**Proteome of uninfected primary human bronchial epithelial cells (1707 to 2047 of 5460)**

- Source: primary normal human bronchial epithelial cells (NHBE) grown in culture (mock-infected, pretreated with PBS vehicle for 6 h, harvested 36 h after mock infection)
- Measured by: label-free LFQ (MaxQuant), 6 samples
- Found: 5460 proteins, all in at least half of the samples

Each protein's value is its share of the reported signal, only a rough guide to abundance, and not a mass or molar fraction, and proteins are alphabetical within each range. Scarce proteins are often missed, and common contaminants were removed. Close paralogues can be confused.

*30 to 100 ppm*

| symbol | protein id |
| --- | --- |
| AAK1 | Q2M2I8 |
| AASDHPPT | Q9NRN7 |
| ABCD3 | P28288 |
| ABCF2 | Q9UG63 |
| ACAA2 | P42765 |
| ACAD9 | Q9H845 |
| ACP1 | P24666 |
| ACSF2 | Q96CM8 |
| ADA | P00813 |
| ADAM9 | Q13443 |
| ADD1 | P35611 |
| ADI1 | Q9BV57 |
| ADPGK | Q9BRR6 |
| AFG3L2 | Q9Y4W6 |
| AHCYL1 | O43865 |
| AKT1 | P31749 |
| ALDH9A1 | P49189 |
| ANKLE2 | Q86XL3 |
| AP3M1 | Q9Y2T2 |
| API5 | Q9BZZ5 |
| APLP2 | Q06481 |
| APOL2 | Q9BQE5 |
| ARF5 | P84085 |
| ARFGAP1 | Q8N6T3 |
| ARFGAP3 | Q9NP61 |
| ARHGEF18 | Q6ZSZ5 |
| ARHGEF2 | Q92974 |
| ARHGEF7 | Q14155 |
| ARIH1 | Q9Y4X5 |
| ARL6IP1 | Q15041 |
| ASAH1 | Q13510 |
| ATP13A1 | Q9HD20 |
| ATP1B3 | P54709 |
| ATP6V1H | Q9UI12 |
| ATXN2 | Q99700 |
| BCAP29 | Q9UHQ4 |
| BCR | P11274 |
| BYSL | Q13895 |
| CASK | O14936 |
| CASP4 | P49662 |
| CCDC50 | Q8IVM0 |
| CD109 | Q6YHK3 |
| CDC5L | Q99459 |
| CDKN2A | P42771 |
| CEP170B | Q9Y4F5 |
| CERT1 | Q9Y5P4 |
| CHCHD3 | Q9NX63 |
| CHD2 | O14647 |
| CHD4 | Q14839 |
| CHKB | Q9Y259 |
| CHMP1B | Q7LBR1 |
| CIAO1 | O76071 |
| CLASP1 | Q7Z460 |
| CLDN1 | O95832 |
| CLPTM1 | O96005 |
| CNOT1 | A5YKK6 |
| COL12A1 | Q99715 |
| COPG2 | Q9UBF2 |
| CORO1A | P31146 |
| CPA1 | P15085 |
| CPA4 | Q9UI42 |
| CPSF6 | Q16630 |
| CSNK1D | P48730 |
| CTBP1 | Q13363 |
| CTBP2 | P56545 |
| CTTNBP2NL | Q9P2B4 |
| CUL1 | Q13616 |
| CUL2 | Q13617 |
| CUL3 | Q13618 |
| CUL4B | Q13620 |
| CYB5R2 | Q6BCY4 |
| DAP | P51397 |
| DAPK3 | O43293 |
| DBT | P11182 |
| DCTPP1 | Q9H773 |
| DDHD2 | O94830 |
| DDI2 | Q5TDH0 |
| DDX46 | Q7L014 |
| DERA | Q9Y315 |
| DFFA | O00273 |
| DIABLO | Q9NR28 |
| DIP2B | Q9P265 |
| DNAJC10 | Q8IXB1 |
| DNAJC13 | O75165 |
| DNAJC8 | O75937 |
| DOCK7 | Q96N67 |
| DPY30 | Q9C005 |
| DUSP3 | P51452 |
| EDC4 | Q6P2E9 |
| EEF1E1 | O43324 |
| EFNB1 | P98172 |
| EIF5 | P55010 |
| ENDOD1 | O94919 |
| ENO2 | P09104 |
| EOGT | Q5NDL2 |
| EPB41L2 | O43491 |
| EPN1 | Q9Y6I3 |
| EPS15L1 | Q9UBC2 |
| ERAP2 | Q6P179 |
| ERGIC3 | Q9Y282 |
| ERH | P84090 |
| ERMP1 | Q7Z2K6 |
| ERP29 | P30040 |
| ESRP1 | Q6NXG1 |
| EXOC3 | O60645 |
| EXOC5 | O00471 |
| F11R | Q9Y624 |
| FAH | P16930 |
| FAM3C | Q92520 |
| FAM83G | A6ND36 |
| FGD6 | Q6ZV73 |
| FKBP5 | Q13451 |
| FKBP8 | Q14318 |
| FN3KRP | Q9HA64 |
| FNTA | P49354 |
| FRYL | O94915 |
| GAK | O14976 |
| GALNT3 | Q14435 |
| GATD3 | P0DPI2 |
| GBP1 | P32455 |
| GCLM | P48507 |
| GDI1 | P31150 |
| GEMIN5 | Q8TEQ6 |
| GIGYF2 | Q6Y7W6 |
| GNPNAT1 | Q96EK6 |
| GOLGA5 | Q8TBA6 |
| GPC1 | P35052 |
| GPX4 | P36969 |
| GTF2I | P78347 |
| GYG1 | P46976 |
| HCLS1 | P14317 |
| HEBP2 | Q9Y5Z4 |
| HEXA | P06865 |
| HM13 | Q8TCT9 |
| HMGB2 | P26583 |
| HP1BP3 | Q5SSJ5 |
| HSDL2 | Q6YN16 |
| IGF2BP3 | O00425 |
| IGFBP7 | Q16270 |
| IL1A | P01583 |
| IRGQ | Q8WZA9 |
| ISG15 | P05161 |
| IST1 | P53990 |
| KPNA1 | P52294 |
| KYAT3 | Q6YP21 |
| LEMD2 | Q8NC56 |
| LEMD3 | Q9Y2U8 |
| LIN7C | Q9NUP9 |
| LPCAT2 | Q7L5N7 |
| LRRC8A | Q8IWT6 |
| LSM14A | Q8ND56 |
| LY6D | Q14210 |
| LYAR | Q9NX58 |
| M6PR | P20645 |
| MAP7 | Q14244 |
| MBNL1 | Q9NR56 |
| MCCC2 | Q9HCC0 |
| MCU | Q8NE86 |
| ME2 | P23368 |
| MIA3 | Q5JRA6 |
| MMGT1 | Q8N4V1 |
| MRI1 | Q9BV20 |
| MTA2 | O94776 |
| MTHFD1L | Q6UB35 |
| MTX2 | O75431 |
| NAPRT | Q6XQN6 |
| NCEH1 | Q6PIU2 |
| NCK1 | P16333 |
| NDE1 | Q9NXR1 |
| NDRG3 | Q9UGV2 |
| NDUFA13 | Q9P0J0 |
| NDUFA5 | Q16718 |
| NDUFAB1 | O14561 |
| NECAP2 | Q9NVZ3 |
| NEDD4L | Q96PU5 |
| NEDD8 | Q15843 |
| NHLRC2 | Q8NBF2 |
| NIBAN1 | Q9BZQ8 |
| NIPSNAP2 | O75323 |
| NLN | Q9BYT8 |
| NMES1 | Q9C002 |
| NNT | Q13423 |
| NOLC1 | Q14978 |
| NUDT2 | P50583 |
| NUFIP2 | Q7Z417 |
| NUP133 | Q8WUM0 |
| NUP153 | P49790 |
| NUP50 | Q9UKX7 |
| OSBPL8 | Q9BZF1 |
| OTUD4 | Q01804 |
| PACSIN3 | Q9UKS6 |
| PAIP1 | Q9H074 |
| PARD3 | Q8TEW0 |
| PBDC1 | Q9BVG4 |
| PDCD11 | Q14690 |
| PDHB | P11177 |
| PELO | Q9BRX2 |
| PEPD | P12955 |
| PEX19 | P40855 |
| PFDN6 | O15212 |
| PIR | O00625 |
| PITHD1 | Q9GZP4 |
| PLBD2 | Q8NHP8 |
| PLCG1 | P19174 |
| PLEK2 | Q9NYT0 |
| PLEKHA1 | Q9HB21 |
| PLRG1 | O43660 |
| PNPLA6 | Q8IY17 |
| POLR2A | P24928 |
| POP1 | Q99575 |
| PPIL1 | Q9Y3C6 |
| PPM1F | P49593 |
| PPP3R1 | P63098 |
| PPP4C | P60510 |
| PRKACB | P22694 |
| PRKRA | O75569 |
| PRPF4 | O43172 |
| PRPF6 | O94906 |
| PRPS1 | P60891 |
| PRRC1 | Q96M27 |
| PSMB8 | P28062 |
| PURB | Q96QR8 |
| PYM1 | Q9BRP8 |
| RAB25 | P57735 |
| RAD23A | P54725 |
| RAE1 | P78406 |
| RALB | P11234 |
| RANBP3 | Q9H6Z4 |
| RAVER1 | Q8IY67 |
| RBM12 | Q9NTZ6 |
| RBM25 | P49756 |
| RBM39 | Q14498 |
| RBM8A | Q9Y5S9 |
| RFTN1 | Q14699 |
| RHOG | P84095 |
| RNF213 | Q63HN8 |
| RNF31 | Q96EP0 |
| RNMT | O43148 |
| ROCK2 | O75116 |
| RPS25 | P62851 |
| RPS27L | Q71UM5 |
| RPS6KA3 | P51812 |
| RRAGC | Q9HB90 |
| RRAS2 | P62070 |
| RRP12 | Q5JTH9 |
| RSL1D1 | O76021 |
| RTCA | O00442 |
| S100A12 | P80511 |
| S100A4 | P26447 |
| SAE1 | Q9UBE0 |
| SAMM50 | Q9Y512 |
| SAR1B | Q9Y6B6 |
| SARNP | P82979 |
| SCAMP1 | O15126 |
| SCAMP3 | O14828 |
| SDF2L1 | Q9HCN8 |
| SEC11A | P67812 |
| SEC24D | O94855 |
| SERPINB7 | O75635 |
| SFXN3 | Q9BWM7 |
| SGTA | O43765 |
| SH3PXD2A | Q5TCZ1 |
| SHTN1 | A0MZ66 |
| SKIC2 | Q15477 |
| SLPI | P03973 |
| SMARCA5 | O60264 |
| SMARCC1 | Q92922 |
| SNCA | P37840 |
| SNCG | O76070 |
| SNRPA1 | P09661 |
| SNRPB/SNRPN | P14678 |
| SNU13 | P55769 |
| SNX2 | O60749 |
| SNX6 | Q9UNH7 |
| SNX9 | Q9Y5X1 |
| SORBS3 | O60504 |
| SORD | Q00796 |
| SPECC1L | Q69YQ0 |
| SQLE | Q14534 |
| SRGAP2 | O75044 |
| SRP14 | P37108 |
| SRPRA | P08240 |
| SRSF10 | O75494 |
| SRSF11 | Q05519 |
| SRSF9 | Q13242 |
| SSRP1 | Q08945 |
| ST14 | Q9Y5Y6 |
| STK11IP | Q8N1F8 |
| STOML2 | Q9UJZ1 |
| STON2 | Q8WXE9 |
| STT3B | Q8TCJ2 |
| STX4 | Q12846 |
| STX5 | Q13190 |
| STX7 | O15400 |
| STXBP1 | P61764 |
| SUMO1 | P63165 |
| SYAP1 | Q96A49 |
| TAOK1 | Q7L7X3 |
| TAPBP | O15533 |
| TBC1D22A | Q8WUA7 |
| TBCD | Q9BTW9 |
| TCIRG1 | Q13488 |
| TCOF1 | Q13428 |
| TIGAR | Q9NQ88 |
| TIMM44 | O43615 |
| TMX3 | Q96JJ7 |
| TNPO3 | Q9Y5L0 |
| TP63 | Q9H3D4 |
| TRAM1 | Q15629 |
| TRIM21 | P19474 |
| TRIP12 | Q14669 |
| TRMT112 | Q9UI30 |
| TRPM6 | Q9BX84 |
| TSG101 | Q99816 |
| TUFT1 | Q9NNX1 |
| U2AF1 | Q01081 |
| U2SURP | O15042 |
| UBA3 | Q8TBC4 |
| UBA5 | Q9GZZ9 |
| UBE2D1/UBE2D4 | P51668 |
| UBE2M | P61081 |
| UBE2O | Q9C0C9 |
| UBTF | P17480 |
| UBXN4 | Q92575 |
| UCHL5 | Q9Y5K5 |
| UFM1 | P61960 |
| USP10 | Q14694 |
| USP15 | Q9Y4E8 |
| USP24 | Q9UPU5 |
| UTP20 | O75691 |
| VAV2 | P52735 |
| VCPIP1 | Q96JH7 |
| WASHC5 | Q12768 |
| WDR18 | Q9BV38 |
| WDR26 | Q9H7D7 |
| YARS2 | Q9Y2Z4 |
| YTHDF2 | Q9Y5A9 |
| YTHDF3 | Q7Z739 |
| ZC3H15 | Q8WU90 |
| ZFP36L1 | Q07352 |
| ZFP36L2 | P47974 |